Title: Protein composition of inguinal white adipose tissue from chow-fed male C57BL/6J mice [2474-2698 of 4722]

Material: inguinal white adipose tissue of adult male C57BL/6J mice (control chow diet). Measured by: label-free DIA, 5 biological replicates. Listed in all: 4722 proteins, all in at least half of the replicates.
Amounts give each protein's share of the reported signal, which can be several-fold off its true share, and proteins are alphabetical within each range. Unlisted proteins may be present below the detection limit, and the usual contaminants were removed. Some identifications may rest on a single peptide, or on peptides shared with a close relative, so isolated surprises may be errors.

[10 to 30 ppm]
Abcb7, Iron-sulfur clusters transporter ABCB7, mitochondrial
Acap2, Arf-GAP with coiled-coil, ANK repeat and PH domain-containing protein 2
Acsl4, Long-chain-fatty-acid--CoA ligase 4
Acss3, Acyl-CoA synthetase short-chain family member 3, mitochondrial
Adam17, Disintegrin and metalloproteinase domain-containing protein 17
Adgre1, Adhesion G protein-coupled receptor E1
Adss1, Adenylosuccinate synthetase isozyme 1
Aebp1, Adipocyte enhancer-binding protein 1
Agrn, Agrin
Ampd3, AMP deaminase 3
Ap1m1, AP-1 complex subunit mu-1
Appl2, DCC-interacting protein 13-beta
Aqp7, Aquaporin-7
Araf, Serine/threonine-protein kinase A-Raf
Arfip1, Arfaptin-1
Arl2, ADP-ribosylation factor-like protein 2
Armc10, Armadillo repeat-containing protein 10
Atp13a1, Endoplasmic reticulum transmembrane helix translocase
Babam1, BRISC and BRCA1-A complex member 1
Babam2, BRISC and BRCA1-A complex member 2
Bag3, BAG family molecular chaperone regulator 3
Becn1, Beclin-1
Bmp2k, BMP-2-inducible protein kinase
Btnl9, Butyrophilin-like protein 9
Bzw2, eIF5-mimic protein 1
C5ar1, C5a anaphylatoxin chemotactic receptor 1
Cadm3, Cell adhesion molecule 3
Cbr4, 3-oxoacyl-[acyl-carrier-protein] reductase
Cd3e, T-cell surface glycoprotein CD3 epsilon chain
Cdc16, Cell division cycle protein 16 homolog
Cdo1, Cysteine dioxygenase type 1
Cds2, Phosphatidate cytidylyltransferase 2
Clip1, CAP-Gly domain-containing linker protein 1
Clip2, CAP-Gly domain-containing linker protein 2
Clns1a, Methylosome subunit pICln
Cmas, N-acylneuraminate cytidylyltransferase
Cnot1, CCR4-NOT transcription complex subunit 1
Cnpy4, Protein canopy homolog 4
Cnst, Consortin
Commd9, COMM domain-containing protein 9
Cops6, COP9 signalosome complex subunit 6
Cops7a, COP9 signalosome complex subunit 7a
Coq4, Ubiquinone biosynthesis protein COQ4 homolog, mitochondrial
Cpsf2, Cleavage and polyadenylation specificity factor subunit 2
Crebzf, CREB/ATF bZIP transcription factor
Creg1, Protein CREG1
Crtap, Cartilage-associated protein
Ctnnb1, Catenin beta-1
Ctnnbl1, Beta-catenin-like protein 1
Cul3, Cullin-3
Cyfip2, Cytoplasmic FMR1-interacting protein 2
Dazap1, DAZ-associated protein 1
Ddhd2, Triacylglycerol hydrolase DDHD2
Dennd10, DENN domain-containing protein 10
Dennd4c, DENN domain-containing protein 4C
Dis3, Exosome complex exonuclease RRP44
Dkc1, H/ACA ribonucleoprotein complex subunit DKC1
Dnajb2, DnaJ homolog subfamily B member 2
Dnajb4, DnaJ homolog subfamily B member 4
Dock1, Dedicator of cytokinesis protein 1
Dusp23, Dual specificity protein phosphatase 23
Efnb1, Ephrin-B1
Ehbp1l1, EH domain-binding protein 1-like protein 1
Eif4g3, Eukaryotic translation initiation factor 4 gamma 3
Emc6, ER membrane protein complex subunit 6
Endod1, Endonuclease domain-containing 1 protein
Erc1, ELKS/Rab6-interacting/CAST family member 1
Esam, Endothelial cell-selective adhesion molecule
Evi2b, Protein EVI2B
Exoc5, Exocyst complex component 5
F13b, Coagulation factor XIII B chain
Fahd1, Oxaloacetate tautomerase FAHD1, mitochondrial
Fam241a, Uncharacterized protein FAM241A
Fbln1, Fibulin-1
Fkbp11, Peptidyl-prolyl cis-trans isomerase FKBP11
Fkbp15, FK506-binding protein 15
Fn3krp, Ketosamine-3-kinase
Fyco1, FYVE and coiled-coil domain-containing protein 1
G3bp1, Ras GTPase-activating protein-binding protein 1
G3bp2, Ras GTPase-activating protein-binding protein 2
Galk2, N-acetylgalactosamine kinase
Galns, N-acetylgalactosamine-6-sulfatase
Gclc, Glutamate--cysteine ligase catalytic subunit
Gfpt2, Glutamine--fructose-6-phosphate aminotransferase [isomerizing] 2
Gimap9, GTPase IMAP family member 9
Git1, ARF GTPase-activating protein GIT1
Gmppa, Mannose-1-phosphate guanylyltransferase regulatory subunit alpha
Gng12, Guanine nucleotide-binding protein G(I)/G(S)/G(O) subunit gamma-12
Golga2, Golgin subfamily A member 2
Gpam, Glycerol-3-phosphate acyltransferase 1, mitochondrial
Gucy1b1, Guanylate cyclase soluble subunit beta-1
Hint3, Adenosine 5'-monophosphoramidase HINT3
Hmgcs1, Hydroxymethylglutaryl-CoA synthase, cytoplasmic
Ifih1, Interferon-induced helicase C domain-containing protein 1
Igbp1, Immunoglobulin-binding protein 1
Igsf8, Immunoglobulin superfamily member 8
Iscu, Iron-sulfur cluster assembly enzyme ISCU
Islr, Immunoglobulin superfamily containing leucine-rich repeat protein
Itih3, Inter-alpha-trypsin inhibitor heavy chain H3
Jak1, Tyrosine-protein kinase JAK1
Jup, Junction plakoglobin
L1cam, Neural cell adhesion molecule L1
Lclat1, Lysocardiolipin acyltransferase 1
Limd2, LIM domain-containing protein 2
Lmf1, Lipase maturation factor 1
Lrrc47, Leucine-rich repeat-containing protein 47
Lrrfip1, Leucine-rich repeat flightless-interacting protein 1
Mad2l1, Mitotic spindle assembly checkpoint protein MAD2A
Man2c1, Alpha-mannosidase 2C1
Manba, Beta-mannosidase
Mapk12, Mitogen-activated protein kinase 12
Mios, GATOR2 complex protein MIOS
Mmp2, 72 kDa type IV collagenase
Mospd2, Motile sperm domain-containing protein 2
Mrps27, Small ribosomal subunit protein mS27
Mtch1, Mitochondrial carrier homolog 1
Mtmr9, Myotubularin-related protein 9
Mtpn, Myotrophin
Mup18/Mup17/Mup6/…, Major urinary protein 18
Myo18a, Unconventional myosin-XVIIIa
Napg, Gamma-soluble NSF attachment protein
Ndufa11, NADH dehydrogenase [ubiquinone] 1 alpha subcomplex subunit 11
Ndufa2, NADH dehydrogenase [ubiquinone] 1 alpha subcomplex subunit 2
Nek7, Serine/threonine-protein kinase Nek7
Nfkb1, Nuclear factor NF-kappa-B p105 subunit
Ngly1, Peptide-N(4)-(N-acetyl-beta-glucosaminyl)asparagine amidase
Nmral1, NmrA-like family domain-containing protein 1
Npr3, Atrial natriuretic peptide receptor 3
Nrm, Nurim
Nsdhl, Sterol-4-alpha-carboxylate 3-dehydrogenase, decarboxylating
Nsun2, RNA cytosine C(5)-methyltransferase NSUN2
Nudcd3, NudC domain-containing protein 3
Nudt2, Bis(5'-nucleosyl)-tetraphosphatase [asymmetrical]
Nudt4, Diphosphoinositol polyphosphate phosphohydrolase 2
Nudt7, Peroxisomal coenzyme A diphosphatase NUDT7
Nup133, Nuclear pore complex protein Nup133
Nup214, Nuclear pore complex protein Nup214
Nup37, Nucleoporin Nup37
Nup98, Nuclear pore complex protein Nup98-Nup96
Oga, Protein O-GlcNAcase
Paox, Peroxisomal N(1)-acetyl-spermine/spermidine oxidase
Parp9, Protein mono-ADP-ribosyltransferase PARP9
Pds5a, Sister chromatid cohesion protein PDS5 homolog A
Pex14, Peroxisomal membrane protein PEX14
Pfdn2, Prefoldin subunit 2
Pgam2, Phosphoglycerate mutase 2
Pgm5, Phosphoglucomutase-like protein 5
Pi4ka, Phosphatidylinositol 4-kinase alpha
Pik3r1, Phosphatidylinositol 3-kinase regulatory subunit alpha
Plod3, Multifunctional procollagen lysine hydroxylase and glycosyltransferase LH3
Plxnb2, Plexin-B2
Pnkp, Bifunctional polynucleotide phosphatase/kinase
Pofut1, GDP-fucose protein O-fucosyltransferase 1
Ppm1g, Protein phosphatase 1G
Ppp1r12a, Protein phosphatase 1 regulatory subunit 12A
Ppp1r2, Protein phosphatase inhibitor 2
Ppp1r21, Protein phosphatase 1 regulatory subunit 21
Ppp1r9b, Neurabin-2
Ppp6r3, Serine/threonine-protein phosphatase 6 regulatory subunit 3
Prkar2a, cAMP-dependent protein kinase type II-alpha regulatory subunit
Prkra, Interferon-inducible double-stranded RNA-dependent protein kinase activator A
Proc, Vitamin K-dependent protein C
Prpf38b, Pre-mRNA-splicing factor 38B
Prpf6, Pre-mRNA-processing factor 6
Psmg1, Proteasome assembly chaperone 1
Ptges2, Prostaglandin E synthase 2
Ptk2, Focal adhesion kinase 1
Ptpn23, Tyrosine-protein phosphatase non-receptor type 23
Pycr2, Pyrroline-5-carboxylate reductase 2
Rbm25, RNA-binding protein 25
Rbm4/Rbm4b, RNA-binding protein 4
Rbp1, Retinol-binding protein 1
Rcsd1, CapZ-interacting protein
Rdh14, Retinol dehydrogenase 14
Rela, Transcription factor p65
Rmdn1, Regulator of microtubule dynamics protein 1
RO60, RNA-binding protein Ro60
Rpl5, Large ribosomal subunit protein uL18
Rtn4ip1, NAD(P)H oxidoreductase RTN4IP1, mitochondrial
Runx1, Runt-related transcription factor 1
Scfd1, Sec1 family domain-containing protein 1
Sec24a, Protein transport protein Sec24A
Sec62, Translocation protein SEC62
Selenoh, Selenoprotein H
Septin4, Septin-4
Serhl, Serine hydrolase-like protein
Serinc3, Serine incorporator 3
Sf3a2, Splicing factor 3A subunit 2
Sik2, Serine/threonine-protein kinase SIK2
Snrnp70, U1 small nuclear ribonucleoprotein 70 kDa
Snx18, Sorting nexin-18
Snx4, Sorting nexin-4
Srpx, Sushi-repeat-containing protein SRPX
Ssrp1, FACT complex subunit SSRP1
Stag1, Cohesin subunit SA-1
Stat6, Signal transducer and transcription activator 6
Stk3, Serine/threonine-protein kinase 3
Stub1, E3 ubiquitin-protein ligase CHIP
Taco1, Translational activator of cytochrome c oxidase 1
Tbc1d13, TBC1 domain family member 13
Tbl1x, F-box-like/WD repeat-containing protein TBL1X
Tcerg1, Transcription elongation regulator 1
Tgtp2/Tgtp1, T-cell-specific guanine nucleotide triphosphate-binding protein 2
Tmem245, Transmembrane protein 245
Tmem33, Transmembrane protein 33
Top1, DNA topoisomerase 1
Tra2a, Transformer-2 protein homolog alpha
Trp53i11, Tumor protein p53-inducible protein 11
Tubb4a, Tubulin beta-4A chain
Tubb6, Tubulin beta-6 chain
Uba6, Ubiquitin-like modifier-activating enzyme 6
Ube2r2, Ubiquitin-conjugating enzyme E2 R2
Uchl5, Ubiquitin carboxyl-terminal hydrolase isozyme L5
Uckl1, Uridine-cytidine kinase-like 1
Ugt1a7, UDP-glucuronosyltransferase 1A7
Usp4, Ubiquitin carboxyl-terminal hydrolase 4
Usp47, Ubiquitin carboxyl-terminal hydrolase 47
Vat1l, Synaptic vesicle membrane protein VAT-1 homolog-like
Vkorc1l1, Vitamin K epoxide reductase complex subunit 1-like protein 1
Vps11, Vacuolar protein sorting-associated protein 11 homolog
Vps45, Vacuolar protein sorting-associated protein 45
Vti1b, Vesicle transport through interaction with t-SNAREs homolog 1B
Vwa1, von Willebrand factor A domain-containing protein 1
Wasf2, Actin-binding protein WASF2
Xpnpep3, Xaa-Pro aminopeptidase 3